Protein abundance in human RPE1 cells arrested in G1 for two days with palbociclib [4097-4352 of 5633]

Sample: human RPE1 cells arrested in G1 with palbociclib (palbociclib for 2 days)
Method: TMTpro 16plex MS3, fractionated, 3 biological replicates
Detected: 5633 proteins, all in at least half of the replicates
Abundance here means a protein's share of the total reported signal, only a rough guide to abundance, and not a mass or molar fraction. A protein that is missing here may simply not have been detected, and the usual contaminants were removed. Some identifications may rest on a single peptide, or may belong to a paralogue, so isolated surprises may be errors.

ADD2 (Beta-adducin): 9 ppm; ATR (Serine/threonine-protein kinase ATR): 9 ppm; GPSM2 (G-protein-signaling modulator 2): 9 ppm; NUDT3 (Diphosphoinositol polyphosphate phosphohydrolase 1): 9 ppm; FBXL2 (F-box/LRR-repeat protein 2): 9 ppm; SORBS2 (Sorbin and SH3 domain-containing protein 2): 9 ppm; NDUFC1 (NADH dehydrogenase [ubiquinone] 1 subunit C1, mitochondrial): 9 ppm; DESI1 (Desumoylating isopeptidase 1): 9 ppm.
SRC (Proto-oncogene tyrosine-protein kinase Src): 8.9 ppm; NPEPL1 (Probable aminopeptidase NPEPL1): 8.9 ppm; NECTIN3 (Nectin-3): 8.9 ppm; NSMCE2 (E3 SUMO-protein ligase NSE2): 8.9 ppm; NSA2 (Ribosome biogenesis protein NSA2 homolog): 8.9 ppm; ZMAT2 (Zinc finger matrin-type protein 2): 8.9 ppm; C19orf53 (Leydig cell tumor 10 kDa protein homolog): 8.9 ppm; BSDC1 (BSD domain-containing protein 1): 8.9 ppm.
TSPAN6 (Tetraspanin-6): 8.9 ppm; IMPDH1 (Inosine-5'-monophosphate dehydrogenase 1): 8.9 ppm; PPP2R3A (Serine/threonine-protein phosphatase 2A regulatory subunit B'' subunit alpha): 8.9 ppm; CCDC12 (Coiled-coil domain-containing protein 12): 8.9 ppm; RHOT1 (Mitochondrial Rho GTPase 1): 8.9 ppm; C12orf57 (Protein C10): 8.9 ppm; NDUFB3 (NADH dehydrogenase [ubiquinone] 1 beta subcomplex subunit 3): 8.9 ppm; RSRC2 (Arginine/serine-rich coiled-coil protein 2): 8.8 ppm.
ARHGEF40 (Rho guanine nucleotide exchange factor 40): 8.8 ppm; SERPINB1 (Leukocyte elastase inhibitor): 8.8 ppm; TMEM41B (Transmembrane protein 41B): 8.8 ppm; MAN2B2 (Epididymis-specific alpha-mannosidase): 8.8 ppm; SPAST (Spastin): 8.8 ppm; GMPR (GMP reductase 1): 8.8 ppm; CHRDL1 (Chordin-like protein 1): 8.8 ppm; FEZ2 (Fasciculation and elongation protein zeta-2): 8.7 ppm.
GREM1 (Gremlin-1): 8.7 ppm; SDF2 (Stromal cell-derived factor 2): 8.7 ppm; RNF214 (RING finger protein 214): 8.7 ppm; PPP1CC (Serine/threonine-protein phosphatase PP1-gamma catalytic subunit): 8.7 ppm; AP1G2 (AP-1 complex subunit gamma-like 2): 8.7 ppm; WWC2 (Protein WWC2): 8.6 ppm; BCAM (Basal cell adhesion molecule): 8.6 ppm; MORC3 (MORC family CW-type zinc finger protein 3): 8.6 ppm.
POLR3C (DNA-directed RNA polymerase III subunit RPC3): 8.6 ppm; CRYL1 (Lambda-crystallin homolog): 8.6 ppm; GOLT1B (Vesicle transport protein GOT1B): 8.6 ppm; ARHGEF5 (Rho guanine nucleotide exchange factor 5): 8.6 ppm; SSNA1 (Microtubule nucleation factor SSNA1): 8.5 ppm; GPT (Alanine aminotransferase 1): 8.5 ppm; SMC6 (Structural maintenance of chromosomes protein 6): 8.5 ppm; PPM1B (Protein phosphatase 1B): 8.5 ppm.
SLC7A1 (High affinity cationic amino acid transporter 1): 8.5 ppm; SPG7 (Mitochondrial inner membrane m-AAA protease component paraplegin): 8.5 ppm; LTBP3 (Latent-transforming growth factor beta-binding protein 3): 8.5 ppm; PMM1 (Phosphomannomutase 1): 8.5 ppm; PRKAB1 (5'-AMP-activated protein kinase subunit beta-1): 8.4 ppm; TACC3 (Transforming acidic coiled-coil-containing protein 3): 8.4 ppm; RGS3 (Regulator of G-protein signaling 3): 8.4 ppm; SHROOM2 (Protein Shroom2): 8.4 ppm.
NOTCH3 (Neurogenic locus notch homolog protein 3): 8.4 ppm; YTHDC2 (3'-5' RNA helicase YTHDC2): 8.4 ppm; PLS1 (Plastin-1): 8.4 ppm; UNC119B (Protein unc-119 homolog B): 8.4 ppm; NDUFB1 (NADH dehydrogenase [ubiquinone] 1 beta subcomplex subunit 1): 8.4 ppm; SCPEP1 (Retinoid-inducible serine carboxypeptidase): 8.4 ppm; SLC12A9 (Solute carrier family 12 member 9): 8.4 ppm; ANKRD44 (Serine/threonine-protein phosphatase 6 regulatory ankyrin repeat subunit B): 8.4 ppm.
MED20 (Mediator of RNA polymerase II transcription subunit 20): 8.4 ppm; ECSIT (Evolutionarily conserved signaling intermediate in Toll pathway, mitochondrial): 8.4 ppm; PPP1R12B (Protein phosphatase 1 regulatory subunit 12B): 8.3 ppm; TEX2 (Testis-expressed protein 2): 8.3 ppm; KIF3B (Kinesin-like protein KIF3B): 8.3 ppm; TMEM131 (Transmembrane protein 131): 8.3 ppm; PLP2 (Proteolipid protein 2): 8.3 ppm; MRPL54 (Large ribosomal subunit protein mL54): 8.3 ppm.
TBC1D13 (TBC1 domain family member 13): 8.3 ppm; SERPINE2 (Glia-derived nexin): 8.3 ppm; TMEM63B (Mechanosensitive cation channel TMEM63B): 8.3 ppm; PTTG1IP (Pituitary tumor-transforming gene 1 protein-interacting protein): 8.3 ppm; PHKG2 (Phosphorylase b kinase gamma catalytic chain, liver/testis isoform): 8.3 ppm; AMDHD2 (N-acetylglucosamine-6-phosphate deacetylase): 8.3 ppm; ANK3 (Ankyrin-3): 8.3 ppm; NVL (Nuclear valosin-containing protein-like): 8.3 ppm.
PDZD8 (PDZ domain-containing protein 8): 8.3 ppm; OPCML (Opioid-binding protein/cell adhesion molecule): 8.2 ppm; SRR (Serine racemase): 8.2 ppm; AVL9 (Late secretory pathway protein AVL9 homolog): 8.2 ppm; BRAP (BRCA1-associated protein): 8.2 ppm; SIRPB1 (Signal-regulatory protein beta-1): 8.2 ppm; GLIPR1 (Glioma pathogenesis-related protein 1): 8.2 ppm; UBL5 (Ubiquitin-like protein 5): 8.2 ppm.
NDUFB4 (NADH dehydrogenase [ubiquinone] 1 beta subcomplex subunit 4): 8.2 ppm; CDK2 (Cyclin-dependent kinase 2): 8.2 ppm; XIAP (E3 ubiquitin-protein ligase XIAP): 8.2 ppm; CEP295 (Centrosomal protein of 295 kDa): 8.2 ppm; RRP8 (Ribosomal RNA-processing protein 8): 8.1 ppm; ERAL1 (GTPase Era, mitochondrial): 8.1 ppm; ALG9 (Alpha-1,2-mannosyltransferase ALG9): 8.1 ppm; TRMT6 (tRNA (adenine(58)-N(1))-methyltransferase non-catalytic subunit TRM6): 8.1 ppm.
YPEL5 (Protein yippee-like 5): 8 ppm; PRMT9 (Protein arginine N-methyltransferase 9): 8 ppm; JPT1 (Jupiter microtubule associated homolog 1): 8 ppm; COMMD6 (COMM domain-containing protein 6): 8 ppm; SLC4A2 (Anion exchange protein 2): 8 ppm; HELZ (Probable helicase with zinc finger domain): 8 ppm; SELENON (Selenoprotein N): 8 ppm; SLC35E1 (Solute carrier family 35 member E1): 8 ppm.
SHFL (Shiftless antiviral inhibitor of ribosomal frameshifting protein): 8 ppm; HTT (Huntingtin): 8 ppm; RDH10 (Retinol dehydrogenase 10): 8 ppm; RGS19 (Regulator of G-protein signaling 19): 8 ppm; CACNG6 (Voltage-dependent calcium channel gamma-6 subunit): 8 ppm; PRXL2B (Prostamide/prostaglandin F synthase): 7.9 ppm; GLA (Alpha-galactosidase A): 7.9 ppm; ORMDL2 (ORM1-like protein 2): 7.9 ppm.
OGFOD1 (Prolyl 3-hydroxylase OGFOD1): 7.9 ppm; SH3BP1 (SH3 domain-binding protein 1): 7.9 ppm; STXBP5 (Syntaxin-binding protein 5): 7.9 ppm; CTBS (Di-N-acetylchitobiase): 7.9 ppm; SIN3A (Paired amphipathic helix protein Sin3a): 7.9 ppm; ARHGEF28 (Rho guanine nucleotide exchange factor 28): 7.9 ppm; NPC1 (NPC intracellular cholesterol transporter 1): 7.9 ppm; LRWD1 (Leucine-rich repeat and WD repeat-containing protein 1): 7.9 ppm.
CPQ (Carboxypeptidase Q): 7.9 ppm; JAM3 (Junctional adhesion molecule C): 7.9 ppm; RACGAP1 (Rac GTPase-activating protein 1): 7.8 ppm; BAG5 (BAG family molecular chaperone regulator 5): 7.8 ppm; TMSB10 (Thymosin beta-10): 7.8 ppm; MED8 (Mediator of RNA polymerase II transcription subunit 8): 7.8 ppm; RNF167 (E3 ubiquitin-protein ligase RNF167): 7.8 ppm; UQCC1 (Ubiquinol-cytochrome c reductase complex assembly factor 1): 7.8 ppm.
PCCB (Propionyl-CoA carboxylase beta chain, mitochondrial): 7.8 ppm; MMGT1 (ER membrane protein complex subunit 5): 7.8 ppm; MIEN1 (Migration and invasion enhancer 1): 7.8 ppm; BMI1 (Polycomb complex protein BMI-1): 7.8 ppm; CRELD1 (Protein disulfide isomerase CRELD1): 7.8 ppm; C1GALT1 (Glycoprotein-N-acetylgalactosamine 3-beta-galactosyltransferase 1): 7.8 ppm; ATP6AP2 (Renin receptor): 7.8 ppm; DCAF16 (DDB1- and CUL4-associated factor 16): 7.8 ppm.
MTM1 (Myotubularin): 7.8 ppm; TANK (TRAF family member-associated NF-kappa-B activator): 7.8 ppm; KLHDC4 (Kelch domain-containing protein 4): 7.8 ppm; ANGPTL4 (Angiopoietin-related protein 4): 7.7 ppm; YIF1A (Protein YIF1A): 7.7 ppm; ATL2 (Atlastin-2): 7.7 ppm; NUP210 (Nuclear pore membrane glycoprotein 210): 7.7 ppm; TIMMDC1 (Complex I assembly factor TIMMDC1, mitochondrial): 7.7 ppm.
ZDHHC13 (Palmitoyltransferase ZDHHC13): 7.7 ppm; RBM19 (Probable RNA-binding protein 19): 7.7 ppm; HPS3 (BLOC-2 complex member HPS3): 7.7 ppm; CRNKL1 (Crooked neck-like protein 1): 7.7 ppm; SUGP1 (SURP and G-patch domain-containing protein 1): 7.7 ppm; SORT1 (Sortilin): 7.7 ppm; DNAJC25 (DnaJ homolog subfamily C member 25): 7.7 ppm; ATG4B (Cysteine protease ATG4B): 7.7 ppm.
PLCH1 (1-phosphatidylinositol 4,5-bisphosphate phosphodiesterase eta-1): 7.7 ppm; BRD8 (Bromodomain-containing protein 8): 7.7 ppm; CHML (Rab proteins geranylgeranyltransferase component A 2): 7.7 ppm; ZBBX (Zinc finger B-box domain-containing protein 1): 7.6 ppm; MOB3C (MOB kinase activator 3C): 7.6 ppm; DBR1 (Lariat debranching enzyme): 7.6 ppm; SV2A (Synaptic vesicle glycoprotein 2A): 7.6 ppm; RNASET2 (Ribonuclease T2): 7.6 ppm.
PI4KB (Phosphatidylinositol 4-kinase beta): 7.6 ppm; GPR107 (Protein GPR107): 7.6 ppm; TUBA3C (Tubulin alpha-3C chain): 7.6 ppm; AJUBA (LIM domain-containing protein ajuba): 7.6 ppm; DPF2 (Zinc finger protein ubi-d4): 7.6 ppm; RAVER1 (Ribonucleoprotein PTB-binding 1): 7.6 ppm; THTPA (Thiamine-triphosphatase): 7.5 ppm; BBS5 (BBSome complex member BBS5): 7.5 ppm.
INPP5A (Inositol polyphosphate-5-phosphatase A): 7.5 ppm; NUDT1 (Oxidized purine nucleoside triphosphate hydrolase): 7.5 ppm; SELENOO (Protein adenylyltransferase SelO, mitochondrial): 7.5 ppm; TAX1BP1 (Tax1-binding protein 1): 7.5 ppm; CD2BP2 (CD2 antigen cytoplasmic tail-binding protein 2): 7.5 ppm; SFSWAP (Splicing factor, suppressor of white-apricot homolog): 7.5 ppm; CD109 (CD109 antigen): 7.5 ppm; UBE2J2 (Ubiquitin-conjugating enzyme E2 J2): 7.5 ppm.
CTNNAL1 (Alpha-catulin): 7.5 ppm; TDG (G/T mismatch-specific thymine DNA glycosylase): 7.5 ppm; AK6 (Adenylate kinase isoenzyme 6): 7.5 ppm; SLC20A2 (Sodium-dependent phosphate transporter 2): 7.5 ppm; RIF1 (Telomere-associated protein RIF1): 7.5 ppm; GPSM1 (G-protein-signaling modulator 1): 7.5 ppm; VPS50 (Syndetin): 7.5 ppm; TRABD (TraB domain-containing protein): 7.4 ppm.
B3GAT3 (Galactosylgalactosylxylosylprotein 3-beta-glucuronosyltransferase 3): 7.4 ppm; COPS7B (COP9 signalosome complex subunit 7b): 7.4 ppm; COMMD8 (COMM domain-containing protein 8): 7.4 ppm; TP53BP2 (Apoptosis-stimulating of p53 protein 2): 7.4 ppm; DENND3 (DENN domain-containing protein 3): 7.4 ppm; AMIGO2 (Amphoterin-induced protein 2): 7.4 ppm; EMB (Embigin): 7.4 ppm; CHSY3 (Chondroitin sulfate synthase 3): 7.4 ppm.
CWC22 (Pre-mRNA-splicing factor CWC22 homolog): 7.4 ppm; RAB33B (Ras-related protein Rab-33B): 7.4 ppm; TTYH3 (Protein tweety homolog 3): 7.4 ppm; BCL10 (B-cell lymphoma/leukemia 10): 7.3 ppm; STK26 (Serine/threonine-protein kinase 26): 7.3 ppm; STX10 (Syntaxin-10): 7.3 ppm; NDUFB8 (NADH dehydrogenase [ubiquinone] 1 beta subcomplex subunit 8, mitochondrial): 7.3 ppm; SLC9A6 (Sodium/hydrogen exchanger 6): 7.3 ppm.
VAV2 (Guanine nucleotide exchange factor VAV2): 7.3 ppm; C15orf40 (UPF0235 protein C15orf40): 7.3 ppm; YTHDF1 (YTH domain-containing family protein 1): 7.3 ppm; IPO11 (Importin-11): 7.3 ppm; ARFIP2 (Arfaptin-2): 7.3 ppm; PPP2R2D (Serine/threonine-protein phosphatase 2A 55 kDa regulatory subunit B delta isoform): 7.3 ppm; APOBEC3F (DNA dC->dU-editing enzyme APOBEC-3F): 7.2 ppm; MTMR14 (Phosphatidylinositol-3,5-bisphosphate 3-phosphatase MTMR14): 7.2 ppm.
ABL1 (Tyrosine-protein kinase ABL1): 7.2 ppm; HYPK (Huntingtin-interacting protein K): 7.2 ppm; TUBGCP3 (Gamma-tubulin complex component 3): 7.2 ppm; FBXL17 (F-box/LRR-repeat protein 17): 7.2 ppm; SECISBP2L (Selenocysteine insertion sequence-binding protein 2-like): 7.2 ppm; STX6 (Syntaxin-6): 7.2 ppm; CENPV (Centromere protein V): 7.2 ppm; AAAS (Aladin): 7.2 ppm.
DDX49 (Probable ATP-dependent RNA helicase DDX49): 7.2 ppm; MRPL48 (Large ribosomal subunit protein mL48): 7.2 ppm; AOC2 (Amine oxidase [copper-containing] 2): 7.1 ppm; SLC25A46 (Mitochondrial outer membrane protein SLC25A46): 7.1 ppm; SPATA20 (Spermatogenesis-associated protein 20): 7.1 ppm; PCCA (Propionyl-CoA carboxylase alpha chain, mitochondrial): 7.1 ppm; DDA1 (DET1- and DDB1-associated protein 1): 7.1 ppm; COX6A1 (Cytochrome c oxidase subunit 6A1, mitochondrial): 7.1 ppm.
SYNRG (Synergin gamma): 7.1 ppm; PTDSS1 (Phosphatidylserine synthase 1): 7.1 ppm; NGLY1 (Peptide-N(4)-(N-acetyl-beta-glucosaminyl)asparagine amidase): 7.1 ppm; UBAC2 (Ubiquitin-associated domain-containing protein 2): 7.1 ppm; ARK2N (Protein ARK2N): 7.1 ppm; ZNF609 (Zinc finger protein 609): 7 ppm; MARCKSL1 (MARCKS-related protein): 7 ppm; STK17A (Serine/threonine-protein kinase 17A): 7 ppm.
MED1 (Mediator of RNA polymerase II transcription subunit 1): 7 ppm; ROR1 (Inactive tyrosine-protein kinase transmembrane receptor ROR1): 7 ppm; HDAC6 (Protein deacetylase HDAC6): 7 ppm; GPALPP1 (GPALPP motifs-containing protein 1): 7 ppm; BCKDHB (2-oxoisovalerate dehydrogenase subunit beta, mitochondrial): 7 ppm; WNT5B (Protein Wnt-5b): 7 ppm; MDM1 (Nuclear protein MDM1): 7 ppm; JUND (Transcription factor JunD): 7 ppm.
CDKAL1 (Threonylcarbamoyladenosine tRNA methylthiotransferase): 7 ppm; CLTB (Clathrin light chain B): 7 ppm; AAGAB (Alpha- and gamma-adaptin-binding protein p34): 7 ppm; CTDP1 (RNA polymerase II subunit A C-terminal domain phosphatase): 6.9 ppm; CAV2 (Caveolin-2): 6.9 ppm; AGTRAP (Type-1 angiotensin II receptor-associated protein): 6.9 ppm; TMCC3 (Transmembrane and coiled-coil domain protein 3): 6.9 ppm; BCAS3 (BCAS3 microtubule associated cell migration factor): 6.9 ppm.
RAPGEF2 (Rap guanine nucleotide exchange factor 2): 6.9 ppm; FAM32A (Protein FAM32A): 6.9 ppm; COQ6 (Ubiquinone biosynthesis monooxygenase COQ6, mitochondrial): 6.9 ppm; ANKRD50 (Ankyrin repeat domain-containing protein 50): 6.9 ppm; MON1B (Vacuolar fusion protein MON1 homolog B): 6.9 ppm; CYBRD1 (Plasma membrane ascorbate-dependent reductase CYBRD1): 6.9 ppm; GAS6 (Growth arrest-specific protein 6): 6.9 ppm; AKAP11 (A-kinase anchor protein 11): 6.9 ppm.